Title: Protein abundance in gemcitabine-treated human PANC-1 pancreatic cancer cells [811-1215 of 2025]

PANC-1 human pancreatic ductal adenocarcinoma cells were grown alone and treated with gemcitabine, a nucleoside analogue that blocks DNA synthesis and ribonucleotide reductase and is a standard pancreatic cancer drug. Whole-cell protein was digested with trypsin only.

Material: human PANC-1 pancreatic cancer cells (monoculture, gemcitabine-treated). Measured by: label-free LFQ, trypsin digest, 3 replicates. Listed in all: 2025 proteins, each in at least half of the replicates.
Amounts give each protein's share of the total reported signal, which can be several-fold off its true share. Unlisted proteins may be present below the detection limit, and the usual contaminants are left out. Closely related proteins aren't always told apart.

* MATR3 – Matrin-3; 0.025%
* DNAJB1 – DnaJ homolog subfamily B member 1; 0.025%
* PPA2 – Inorganic pyrophosphatase 2, mitochondrial; 0.025%
* CAV1 – Caveolin-1; 0.025%
* PPIF – Peptidyl-prolyl cis-trans isomerase F, mitochondrial; 0.025%
* RBM8A – RNA-binding protein 8A; 0.025%
* CPNE1 – Copine-1; 0.025%
* UBQLN1 – Ubiquilin-1; 0.025%
* RPA1 – Replication protein A 70 kDa DNA-binding subunit; 0.025%
* RPL14 – Large ribosomal subunit protein eL14; 0.025%
* STAM – Signal transducing adapter molecule 1; 0.025%
* CBR1 – Carbonyl reductase [NADPH] 1; 0.025%
* TATDN1 – Deoxyribonuclease TATDN1; 0.025%
* CTNND1 – Catenin delta-1; 0.025%
* PACSIN2 – Protein kinase C and casein kinase substrate in neurons protein 2; 0.025%
* LSM3 – U6 snRNA-associated Sm-like protein LSm3; 0.025%
* METAP2 – Methionine aminopeptidase 2; 0.025%
* MTHFD2 – Bifunctional methylenetetrahydrofolate dehydrogenase/cyclohydrolase, mitochondrial; 0.025%
* IGF2BP3 – Insulin-like growth factor 2 mRNA-binding protein 3; 0.025%
* RPL23 – Large ribosomal subunit protein uL14; 0.025%
* CCS – Copper chaperone for superoxide dismutase; 0.025%
* PIN1 – Peptidyl-prolyl cis-trans isomerase NIMA-interacting 1; 0.025%
* PHF6 – PHD finger protein 6; 0.025%
* PYCR1 – Pyrroline-5-carboxylate reductase 1, mitochondrial; 0.025%
* LRRC47 – Leucine-rich repeat-containing protein 47; 0.024%
* LUC7L3 – Luc7-like protein 3; 0.024%
* RPL21 – Large ribosomal subunit protein eL21; 0.024%
* SNX2 – Sorting nexin-2; 0.024%
* CSNK2B – Casein kinase II subunit beta; 0.024%
* MCM4 – DNA replication licensing factor MCM4; 0.024%
* LSM4 – U6 snRNA-associated Sm-like protein LSm4; 0.024%
* DNAJC9 – DnaJ homolog subfamily C member 9; 0.024%
* HPCAL1 – Hippocalcin-like protein 1; 0.024%
* PSMD14 – 26S proteasome non-ATPase regulatory subunit 14; 0.024%
* DDX21 – Nucleolar RNA helicase 2; 0.024%
* RPL34 – Large ribosomal subunit protein eL34; 0.024%
* EIF3M – Eukaryotic translation initiation factor 3 subunit M; 0.024%
* MAP1B – Microtubule-associated protein 1B; 0.024%
* PSMD8 – 26S proteasome non-ATPase regulatory subunit 8; 0.024%
* UBAP2L – Ubiquitin-associated protein 2-like; 0.024%
* SMC2 – Structural maintenance of chromosomes protein 2; 0.024%
* LARS1 – Leucine--tRNA ligase, cytoplasmic; 0.024%
* RPS21 – Small ribosomal subunit protein eS21; 0.024%
* RPL29 – Large ribosomal subunit protein eL29; 0.024%
* PRPF19 – Pre-mRNA-processing factor 19; 0.024%
* STAT1 – Signal transducer and activator of transcription 1-alpha/beta; 0.024%
* EML4 – Echinoderm microtubule-associated protein-like 4; 0.024%
* IDH3A – Isocitrate dehydrogenase [NAD] subunit alpha, mitochondrial; 0.024%
* UTRN – Utrophin; 0.024%
* RPL13A – Large ribosomal subunit protein uL13; 0.024%
* RPS23 – Small ribosomal subunit protein uS12; 0.024%
* PSME3 – Proteasome activator complex subunit 3; 0.024%
* PDE5A – cGMP-specific 3',5'-cyclic phosphodiesterase; 0.024%
* BAIAP2 – BAR/IMD domain-containing adapter protein 2; 0.024%
* DCTN1 – Dynactin subunit 1; 0.024%
* GCLM – Glutamate--cysteine ligase regulatory subunit; 0.023%
* HNRNPC/HNRNPCL4/HNRNPCL1/… – Heterogeneous nuclear ribonucleoproteins C1/C2; 0.023%
* SUCLG2 – Succinate--CoA ligase [GDP-forming] subunit beta, mitochondrial; 0.023%
* SEC13 – Protein SEC13 homolog; 0.023%
* SARNP – SAP domain-containing ribonucleoprotein; 0.023%
* TPR – Nucleoprotein TPR; 0.023%
* CBFB – Core-binding factor subunit beta; 0.023%
* FARSA – Phenylalanine--tRNA ligase alpha subunit; 0.023%
* ILF2 – Interleukin enhancer-binding factor 2; 0.023%
* ARPP19 – cAMP-regulated phosphoprotein 19; 0.023%
* RRBP1 – Ribosome-binding protein 1; 0.023%
* SRP54 – Signal recognition particle subunit SRP54; 0.023%
* SZRD1 – SUZ RNA-binding domain-containing; 0.023%
* P4HA1 – Prolyl 4-hydroxylase subunit alpha-1; 0.023%
* TTC1 – Tetratricopeptide repeat protein 1; 0.023%
* RAB5B/RAB5A/RAB5C – Ras-related protein Rab-5B; 0.023%
* PUF60 – Poly(U)-binding-splicing factor PUF60; 0.023%
* PAFAH1B1 – Platelet-activating factor acetylhydrolase IB subunit beta; 0.023%
* TUBB4A – Tubulin beta-4A chain; 0.023%
* CPSF6 – Cleavage and polyadenylation specificity factor subunit 6; 0.023%
* SRP72 – Signal recognition particle subunit SRP72; 0.023%
* SMC4 – Structural maintenance of chromosomes protein 4; 0.023%
* RPL9 – Large ribosomal subunit protein uL6; 0.023%
* CKS2 – Cyclin-dependent kinases regulatory subunit 2; 0.023%
* ZPR1 – Zinc finger protein ZPR1; 0.023%
* OGDH – 2-oxoglutarate dehydrogenase complex component E1; 0.023%
* SERPINB1 – Leukocyte elastase inhibitor; 0.023%
* NAA15 – N-alpha-acetyltransferase 15, NatA auxiliary subunit; 0.023%
* GGCT – Gamma-glutamylcyclotransferase; 0.023%
* EIF2A – Eukaryotic translation initiation factor 2A; 0.023%
* MYO1C – Unconventional myosin-Ic; 0.023%
* MYO6 – Unconventional myosin-VI; 0.023%
* TES – Testin; 0.022%
* DDX39A – ATP-dependent RNA helicase DDX39A; 0.022%
* PLEC – Plectin; 0.022%
* LSM7 – U6 snRNA-associated Sm-like protein LSm7; 0.022%
* ADRM1 – Proteasomal ubiquitin receptor ADRM1; 0.022%
* PRPSAP1 – Phosphoribosyl pyrophosphate synthase-associated protein 1; 0.022%
* SEC23IP – SEC23-interacting protein; 0.022%
* ADSS2 – Adenylosuccinate synthetase isozyme 2; 0.022%
* LSM12 – Protein LSM12; 0.022%
* RAB10 – Ras-related protein Rab-10; 0.022%
* ABCE1 – ATP-binding cassette sub-family E member 1; 0.022%
* PRDX2 – Peroxiredoxin-2; 0.022%
* TSN – Translin; 0.022%
* NT5DC1 – 5'-nucleotidase domain-containing protein 1; 0.022%
* HYPK – Huntingtin-interacting protein K; 0.022%
* AAMDC – Mth938 domain-containing protein; 0.022%
* MAP2K1 – Dual specificity mitogen-activated protein kinase kinase 1; 0.022%
* RCC2 – Protein RCC2; 0.022%
* NIBAN2 – Protein Niban 2; 0.022%
* NUDT21 – Cleavage and polyadenylation specificity factor subunit 5; 0.022%
* ANXA6 – Annexin A6; 0.022%
* HNRNPR – Heterogeneous nuclear ribonucleoprotein R; 0.022%
* PPIC – Peptidyl-prolyl cis-trans isomerase C; 0.022%
* PYCR2 – Pyrroline-5-carboxylate reductase 2; 0.022%
* MCM3 – DNA replication licensing factor MCM3; 0.022%
* METAP1 – Methionine aminopeptidase 1; 0.022%
* ARID4A – AT-rich interactive domain-containing protein 4A; 0.022%, detected in 2 of 3
* DIAPH1 – Protein diaphanous homolog 1; 0.022%
* SAMD4B – Protein Smaug homolog 2; 0.021%
* VAPA – Vesicle-associated membrane protein-associated protein A; 0.021%
* RBM14 – RNA-binding protein 14; 0.021%
* LSM2 – U6 snRNA-associated Sm-like protein LSm2; 0.021%
* RPL24 – Large ribosomal subunit protein eL24; 0.021%
* GNE – Bifunctional UDP-N-acetylglucosamine 2-epimerase/N-acetylmannosamine kinase; 0.021%
* FTH1 – Ferritin heavy chain; 0.021%
* SNX5 – Sorting nexin-5; 0.021%
* PHPT1 – 14 kDa phosphohistidine phosphatase; 0.021%
* DRG1 – Developmentally-regulated GTP-binding protein 1; 0.021%
* VASP – Vasodilator-stimulated phosphoprotein; 0.021%
* DDX46 – Probable ATP-dependent RNA helicase DDX46; 0.021%
* PIN4 – Peptidyl-prolyl cis-trans isomerase NIMA-interacting 4; 0.021%
* PSMB2 – Proteasome subunit beta type-2; 0.021%
* NUDT11/NUDT10/NUDT4B/… – Diphosphoinositol polyphosphate phosphohydrolase 3-beta; 0.021%
* HAT1 – Histone acetyltransferase type B catalytic subunit; 0.021%
* TIMM13 – Mitochondrial import inner membrane translocase subunit Tim13; 0.021%
* COPS2 – COP9 signalosome complex subunit 2; 0.021%
* ALDH1B1 – Aldehyde dehydrogenase X, mitochondrial; 0.021%
* DAP – Death-associated protein 1; 0.021%
* RPL10A – Large ribosomal subunit protein uL1; 0.021%
* PPIL1 – Peptidyl-prolyl cis-trans isomerase-like 1; 0.021%
* AGR2 – Anterior gradient protein 2 homolog; 0.021%
* TIPRL – TIP41-like protein; 0.021%
* CNN3 – Calponin-3; 0.021%
* EIF1AX/EIF1AY – Eukaryotic translation initiation factor 1A, X-chromosomal; 0.021%
* ITPA – Inosine triphosphate pyrophosphatase; 0.021%
* NPC2 – NPC intracellular cholesterol transporter 2; 0.021%
* ZRANB2 – Zinc finger Ran-binding domain-containing protein 2; 0.021%
* SF3B3 – Splicing factor 3B subunit 3; 0.021%
* CCDC6 – Coiled-coil domain-containing protein 6; 0.021%
* RPL17 – Large ribosomal subunit protein uL22; 0.021%
* ADIRF – Adipogenesis regulatory factor; 0.021%
* ARRB1 – Beta-arrestin-1; 0.021%
* TRIR – Telomerase RNA component interacting RNase; 0.021%
* RANBP2 – E3 SUMO-protein ligase RanBP2; 0.021%
* IARS2 – Isoleucine--tRNA ligase, mitochondrial; 0.021%
* TNS3 – Tensin-3; 0.021%
* TARDBP – TAR DNA-binding protein 43; 0.021%
* AFAP1L2 – Actin filament-associated protein 1-like 2; 0.021%
* SRP19 – Signal recognition particle 19 kDa protein; 0.021%
* HNRNPAB – Heterogeneous nuclear ribonucleoprotein A/B; 0.021%
* PEPD – Xaa-Pro dipeptidase; 0.021%
* NUDT2 – Bis(5'-nucleosyl)-tetraphosphatase [asymmetrical]; 0.021%
* ZNF207 – BUB3-interacting and GLEBS motif-containing protein ZNF207; 0.02%
* TIAL1/TIA1 – Nucleolysin TIAR; 0.02%
* HDAC1 – Histone deacetylase 1; 0.02%
* SH3GLB1 – Endophilin-B1; 0.02%
* MAPK1 – Mitogen-activated protein kinase 1; 0.02%
* ARF4 – ADP-ribosylation factor 4; 0.02%
* FHL1 – Four and a half LIM domains protein 1; 0.02%
* PNP – Purine nucleoside phosphorylase; 0.02%
* PTRHD1 – Putative peptidyl-tRNA hydrolase PTRHD1; 0.02%
* IARS1 – Isoleucine--tRNA ligase, cytoplasmic; 0.02%
* PSMD10 – 26S proteasome non-ATPase regulatory subunit 10; 0.02%
* RELA – Transcription factor p65; 0.02%
* PGLS – 6-phosphogluconolactonase; 0.02%
* CAPN1 – Calpain-1 catalytic subunit; 0.02%
* LSM8 – U6 snRNA-associated Sm-like protein LSm8; 0.02%
* COPS5 – COP9 signalosome complex subunit 5; 0.02%
* MOB1A/MOB1B – MOB kinase activator 1A; 0.02%
* RO60 – RNA-binding protein RO60; 0.02%
* ASNS – Asparagine synthetase [glutamine-hydrolyzing]; 0.02%
* LRPAP1 – Alpha-2-macroglobulin receptor-associated protein; 0.02%
* BID – BH3-interacting domain death agonist; 0.02%
* CHMP2A – Charged multivesicular body protein 2a; 0.02%
* RPL18 – Large ribosomal subunit protein eL18; 0.02%
* SEC31A – Protein transport protein Sec31A; 0.02%
* SEC23A – Protein transport protein Sec23A; 0.02%
* RECQL – ATP-dependent DNA helicase Q1; 0.02%
* ABCF2 – ATP-binding cassette sub-family F member 2; 0.02%
* ME2 – NAD-dependent malic enzyme, mitochondrial; 0.02%
* POFUT1 – GDP-fucose protein O-fucosyltransferase 1; 0.02%
* FAH – Fumarylacetoacetase; 0.02%
* COPZ1 – Coatomer subunit zeta-1; 0.019%
* SF3B1 – Splicing factor 3B subunit 1; 0.019%
* RTN3 – Reticulon-3; 0.019%
* GSTM2 – Glutathione S-transferase Mu 2; 0.019%
* DYNLRB1 – Dynein light chain roadblock-type 1; 0.019%
* SAP30BP – SAP30-binding protein; 0.019%
* RBBP7 – Histone-binding protein RBBP7; 0.019%
* PCBD1 – Pterin-4-alpha-carbinolamine dehydratase; 0.019%
* UBL5 – Ubiquitin-like protein 5; 0.019%
* PPME1 – Protein phosphatase methylesterase 1; 0.019%
* NUDCD2 – NudC domain-containing protein 2; 0.019%
* CTSA – Lysosomal protective protein; 0.019%
* SHTN1 – Shootin-1; 0.019%
* GNS – N-acetylglucosamine-6-sulfatase; 0.019%
* ABI1 – Abl interactor 1; 0.019%
* DHX15 – ATP-dependent RNA helicase DHX15; 0.019%
* TFRC – Transferrin receptor protein 1; 0.019%
* TPP1 – Tripeptidyl-peptidase 1; 0.019%
* USP7 – Ubiquitin carboxyl-terminal hydrolase 7; 0.019%
* PRMT5 – Protein arginine N-methyltransferase 5; 0.019%
* UFC1 – Ubiquitin-fold modifier-conjugating enzyme 1; 0.019%
* NHERF1 – Na(+)/H(+) exchange regulatory cofactor NHE-RF1; 0.019%
* GLS – Glutaminase kidney isoform, mitochondrial; 0.019%
* HDGFL2 – Hepatoma-derived growth factor-related protein 2; 0.019%
* CYRIB – CYFIP-related Rac1 interactor B; 0.019%
* MCM2 – DNA replication licensing factor MCM2; 0.019%
* CPNE3 – Copine-3; 0.019%
* UBA6 – Ubiquitin-like modifier-activating enzyme 6; 0.019%
* MARCKS – Myristoylated alanine-rich C-kinase substrate; 0.019%
* PRMT1 – Protein arginine N-methyltransferase 1; 0.018%
* GTF2I – General transcription factor II-I; 0.018%
* RPRD1B – Regulation of nuclear pre-mRNA domain-containing protein 1B; 0.018%
* DLST – Dihydrolipoyllysine-residue succinyltransferase component of 2-oxoglutarate dehydrogenase complex, mitochondrial; 0.018%
* MCM5 – DNA replication licensing factor MCM5; 0.018%
* TMPO – Lamina-associated polypeptide 2, isoform alpha; 0.018%
* PSMB3 – Proteasome subunit beta type-3; 0.018%
* ACO1 – Cytoplasmic aconitate hydratase; 0.018%
* NSF – Vesicle-fusing ATPase; 0.018%
* YKT6 – Synaptobrevin homolog YKT6; 0.018%
* XPO5 – Exportin-5; 0.018%
* PPP6R3 – Serine/threonine-protein phosphatase 6 regulatory subunit 3; 0.018%
* RGS10 – Regulator of G-protein signaling 10; 0.018%
* NT5C2 – Cytosolic purine 5'-nucleotidase; 0.018%
* DNM2 – Dynamin-2; 0.018%
* PSMD13 – 26S proteasome non-ATPase regulatory subunit 13; 0.018%
* AKR1A1 – Aldo-keto reductase family 1 member A1; 0.018%
* SKIC8 – Superkiller complex protein 8; 0.018%
* DCPS – m7GpppX diphosphatase; 0.018%
* HEBP2 – Heme-binding protein 2; 0.018%
* ERP44 – Endoplasmic reticulum resident protein 44; 0.018%
* AKR7A2/AKR7L – Aflatoxin B1 aldehyde reductase member 2; 0.018%
* MIX23 – Protein MIX23; 0.018%
* MCM7 – DNA replication licensing factor MCM7; 0.018%
* RPL30 – Large ribosomal subunit protein eL30; 0.018%
* ADISSP – Adipose-secreted signaling protein; 0.018%
* SARS2 – Serine--tRNA ligase, mitochondrial; 0.018%
* PRKAR2A – cAMP-dependent protein kinase type II-alpha regulatory subunit; 0.018%
* CAP2 – Adenylyl cyclase-associated protein 2; 0.018%
* ME1 – NADP-dependent malic enzyme; 0.018%
* RPE – Ribulose-phosphate 3-epimerase; 0.018%
* GALE – UDP-glucose 4-epimerase; 0.018%
* GMFB – Glia maturation factor beta; 0.018%
* DNAJA2 – DnaJ homolog subfamily A member 2; 0.018%
* RBX1 – E3 ubiquitin-protein ligase RBX1; 0.017%
* ADSL – Adenylosuccinate lyase; 0.017%
* ARFIP1 – Arfaptin-1; 0.017%
* CTSZ – Cathepsin Z; 0.017%
* HNRNPUL1 – Heterogeneous nuclear ribonucleoprotein U-like protein 1; 0.017%
* ADA – Adenosine deaminase; 0.017%
* TCOF1 – Treacle protein; 0.017%
* SEPTIN10 – Septin-10; 0.017%
* DFFA – DNA fragmentation factor subunit alpha; 0.017%
* ERC1 – ELKS/Rab6-interacting/CAST family member 1; 0.017%
* RNPEP – Aminopeptidase B; 0.017%
* LPP – Lipoma-preferred partner; 0.017%
* BAIAP2L1 – BAR/IMD domain-containing adapter protein 2-like 1; 0.017%
* RIC8A – Chaperone Ric-8A; 0.017%
* PSMD12 – 26S proteasome non-ATPase regulatory subunit 12; 0.017%
* CA8 – Carbonic anhydrase-related protein; 0.017%
* HEXIM1 – Protein HEXIM1; 0.017%
* MESD – LRP chaperone MESD; 0.017%
* EPDR1 – Mammalian ependymin-related protein 1; 0.017%
* DCTN3 – Dynactin subunit 3; 0.017%
* LZIC – Protein LZIC; 0.017%
* PPP5C – Serine/threonine-protein phosphatase 5; 0.017%
* FOXK1 – Forkhead box protein K1; 0.017%
* AKR1B1 – Aldo-keto reductase family 1 member B1; 0.017%
* SNX1 – Sorting nexin-1; 0.017%
* PDLIM5 – PDZ and LIM domain protein 5; 0.017%
* CUL1 – Cullin-1; 0.017%
* PPP1R11 – E3 ubiquitin-protein ligase PPP1R11; 0.017%
* KPNA1 – Importin subunit alpha-5; 0.017%
* COPS4 – COP9 signalosome complex subunit 4; 0.017%
* PPCS – Phosphopantothenate--cysteine ligase; 0.017%
* FUBP3 – Far upstream element-binding protein 3; 0.017%
* SART1 – U4/U6.U5 tri-snRNP-associated protein 1; 0.017%
* RPL18A – Large ribosomal subunit protein eL20; 0.017%
* GCSH – Glycine cleavage system H protein, mitochondrial; 0.017%
* TSFM – Elongation factor Ts, mitochondrial; 0.017%
* PFKL – ATP-dependent 6-phosphofructokinase, liver type; 0.017%
* CAD – Multifunctional protein CAD; 0.017%
* CRK – Adapter molecule crk; 0.017%
* FAHD1 – Oxaloacetate tautomerase FAHD1, mitochondrial; 0.017%
* ISYNA1 – Inositol-3-phosphate synthase 1; 0.017%
* SNRNP200 – U5 small nuclear ribonucleoprotein 200 kDa helicase; 0.017%
* PDCD10 – Programmed cell death protein 10; 0.016%
* C11orf68 – UPF0696 protein C11orf68; 0.016%
* MYH10 – Myosin-10; 0.016%
* GSS – Glutathione synthetase; 0.016%
* VPS4B – Vacuolar protein sorting-associated protein 4B; 0.016%
* DDX5 – Probable ATP-dependent RNA helicase DDX5; 0.016%
* YAP1 – Transcriptional coactivator YAP1; 0.016%
* BPNT1 – 3'(2'),5'-bisphosphate nucleotidase 1; 0.016%
* PGP – Glycerol-3-phosphate phosphatase; 0.016%
* NUDT5 – ADP-sugar pyrophosphatase; 0.016%
* AP3B1 – AP-3 complex subunit beta-1; 0.016%
* S100A16 – Protein S100-A16; 0.016%
* CANX – Calnexin; 0.016%
* TWF1 – Twinfilin-1; 0.016%
* CSTF2 – Cleavage stimulation factor subunit 2; 0.016%
* ENOPH1 – Enolase-phosphatase E1; 0.016%
* TP53 – Cellular tumor antigen p53; 0.016%
* NIPSNAP2 – Protein NipSnap homolog 2; 0.016%
* KPNA3 – Importin subunit alpha-4; 0.016%
* LYPLA1 – Acyl-protein thioesterase 1; 0.016%
* RPL38 – Large ribosomal subunit protein eL38; 0.016%
* KLC1 – Kinesin light chain 1; 0.016%
* GFM1 – Elongation factor G, mitochondrial; 0.016%
* NAE1 – NEDD8-activating enzyme E1 regulatory subunit; 0.016%
* SRM – Spermidine synthase; 0.016%
* UBA3 – NEDD8-activating enzyme E1 catalytic subunit; 0.016%
* DCTD – Deoxycytidylate deaminase; 0.016%
* AP2A2 – AP-2 complex subunit alpha-2; 0.016%
* IRF2BP2 – Interferon regulatory factor 2-binding protein 2; 0.016%
* TCERG1 – Transcription elongation regulator 1; 0.016%
* CHMP4A – Charged multivesicular body protein 4a; 0.016%
* MRE11 – Double-strand break repair protein MRE11; 0.016%
* FN3KRP – Ketosamine-3-kinase; 0.016%
* IVD – Isovaleryl-CoA dehydrogenase, mitochondrial; 0.016%
* OGA – Protein O-GlcNAcase; 0.016%
* EPN1 – Epsin-1; 0.016%
* DDX3X – ATP-dependent RNA helicase DDX3X; 0.016%
* GRN – Progranulin; 0.016%
* PTPA – Serine/threonine-protein phosphatase 2A activator; 0.016%
* GYG1 – Glycogenin-1; 0.016%
* HSPA4L – Heat shock 70 kDa protein 4L; 0.016%
* AP2M1 – AP-2 complex subunit mu; 0.016%
* ARHGAP1 – Rho GTPase-activating protein 1; 0.016%
* SORD – Sorbitol dehydrogenase; 0.016%
* PPIH – Peptidyl-prolyl cis-trans isomerase H; 0.016%
* HCFC1 – Host cell factor 1; 0.015%
* PARVA – Alpha-parvin; 0.015%
* MYG1 – MYG1 exonuclease; 0.015%
* ACTL6A – Actin-like protein 6A; 0.015%
* PFAS – Phosphoribosylformylglycinamidine synthase; 0.015%
* FKBP9 – Peptidyl-prolyl cis-trans isomerase FKBP9; 0.015%
* ARL6IP1 – ADP-ribosylation factor-like protein 6-interacting protein 1; 0.015%
* CLIP1 – CAP-Gly domain-containing linker protein 1; 0.015%
* RHEB – GTP-binding protein Rheb; 0.015%
* PPP1R12A – Protein phosphatase 1 regulatory subunit 12A; 0.015%
* CCAR1 – Cell division cycle and apoptosis regulator protein 1; 0.015%
* ZNRD2 – Protein ZNRD2; 0.015%
* GRSF1 – G-rich sequence factor 1; 0.015%
* MYL3/MYL4 – Myosin light chain 3; 0.015%, detected in 2 of 3
* PHF5A – PHD finger-like domain-containing protein 5A; 0.015%
* HNRNPDL – Heterogeneous nuclear ribonucleoprotein D-like; 0.015%
* PSMB5 – Proteasome subunit beta type-5; 0.015%
* PPID – Peptidyl-prolyl cis-trans isomerase D; 0.015%
* ISOC2 – Isochorismatase domain-containing protein 2; 0.015%
* ENO2 – Gamma-enolase; 0.015%
* PSMD9 – 26S proteasome non-ATPase regulatory subunit 9; 0.015%
* LIMS1/LIMS2 – LIM and senescent cell antigen-like-containing domain protein 1; 0.015%
* AP3D1 – AP-3 complex subunit delta-1; 0.015%
* VTA1 – Vacuolar protein sorting-associated protein VTA1 homolog; 0.015%
* FLII – Protein flightless-1 homolog; 0.015%
* STUB1 – E3 ubiquitin-protein ligase CHIP; 0.015%
* NT5E – 5'-nucleotidase; 0.015%
* GSR – Glutathione reductase, mitochondrial; 0.015%
* UMPS – Uridine 5'-monophosphate synthase; 0.015%
* GATD3 – Glutamine amidotransferase-like class 1 domain-containing protein 3, mitochondrial; 0.015%
* HMGN3 – High mobility group nucleosome-binding domain-containing protein 3; 0.015%
* RPL36 – Large ribosomal subunit protein eL36; 0.015%
* HDAC2 – Histone deacetylase 2; 0.015%
* GTF2F2 – General transcription factor IIF subunit 2; 0.015%
* UGGT1 – UDP-glucose:glycoprotein glucosyltransferase 1; 0.015%
* IDI1 – Isopentenyl-diphosphate Delta-isomerase 1; 0.015%
* FAM98B – Protein FAM98B; 0.015%
* FAF1 – FAS-associated factor 1; 0.015%
* DRAP1 – Dr1-associated corepressor; 0.015%
* PIR – Pirin; 0.015%
* PSMF1 – Proteasome inhibitor PI31 subunit; 0.015%
* PPP2R1B – Serine/threonine-protein phosphatase 2A 65 kDa regulatory subunit A beta isoform; 0.015%
* GFUS – GDP-L-fucose synthase; 0.015%
* ILK – Scaffold protein ILK; 0.015%
* RPL12 – Large ribosomal subunit protein uL11; 0.015%
* HMGCS1 – Hydroxymethylglutaryl-CoA synthase, cytoplasmic; 0.014%
* PPP1R2/PPP1R2B – Protein phosphatase inhibitor 2; 0.014%
* PLS1 – Plastin-1; 0.014%
* UBE2O – (E3-independent) E2 ubiquitin-conjugating enzyme; 0.014%
* MGMT – Methylated-DNA--protein-cysteine methyltransferase; 0.014%
* SF3A2 – Splicing factor 3A subunit 2; 0.014%
* LUZP1 – Leucine zipper protein 1; 0.014%
* MSH2 – DNA mismatch repair protein Msh2; 0.014%
* SH3KBP1 – SH3 domain-containing kinase-binding protein 1; 0.014%
* REXO2 – Oligoribonuclease, mitochondrial; 0.014%
* TBCE – Tubulin-specific chaperone E; 0.014%
* PTGR1 – Prostaglandin reductase 1; 0.014%
* SF3B5 – Splicing factor 3B subunit 5; 0.014%
* MCCC2 – Methylcrotonoyl-CoA carboxylase beta chain, mitochondrial; 0.014%
* LANCL2 – LanC-like protein 2; 0.014%
* SMC1A – Structural maintenance of chromosomes protein 1A; 0.014%
* BAG2 – BAG family molecular chaperone regulator 2; 0.014%
* CCDC50 – Coiled-coil domain-containing protein 50; 0.014%
* DCUN1D1 – DCN1-like protein 1; 0.014%
* PABPC4 – Polyadenylate-binding protein 4; 0.014%
* RNF114 – E3 ubiquitin-protein ligase RNF114; 0.014%